Sus scrofa TXLNA Taxilin alpha

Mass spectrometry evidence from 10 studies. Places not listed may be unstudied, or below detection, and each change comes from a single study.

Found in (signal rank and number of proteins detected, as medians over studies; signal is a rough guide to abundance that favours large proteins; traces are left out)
endometrium | rank 1500 of 5100 (1 study)
pancreas | rank 1900 of 6500 (2 studies, 1800 to 2100)
anterior pituitary cells | rank 2000 of 6400 (1 study)
liver | rank 2200 of 5600 (1 study)
lung | rank 1500 of 2400 (1 study)
longissimus dorsi muscle | rank 2300 of 5100 (1 study)
pancreatic ductal organoids | rank 3400 of 8300 (1 study)
pituitary gland | rank 3100 of 6400 (1 study)
cerebral cortex | rank 2900 of 4600 (1 study)
caudate nucleus | rank 3300 of 5100 (1 study)

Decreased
6 months vs 0 months old, large-body Lijiang pigs — longissimus dorsi muscle of large-body Lijiang pigs — quantified only in large 0 mo (n=3)